Title: Bis(5'-adenosyl)-triphosphatase (fhit), Danio rerio

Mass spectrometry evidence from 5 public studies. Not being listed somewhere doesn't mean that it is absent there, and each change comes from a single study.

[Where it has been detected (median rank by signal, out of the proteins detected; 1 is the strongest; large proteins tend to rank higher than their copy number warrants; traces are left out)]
* ventricle | #920 of 5000 (1 study)
* atrium | #1200 of 5300 (1 study)
* heart atrium | #530 of 830 (1 study)
* PAC2 cells | #2300 of 6400 (1 study)
* sperm | #3000 of 4700 (1 study)
* liver | #3300 of 5200 (1 study)

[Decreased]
* day 28 (late stationary phase) vs day 4 (early exponential phase) [zebrafish PAC2 embryonic cell line cultured cells]: 1.6× (n=3)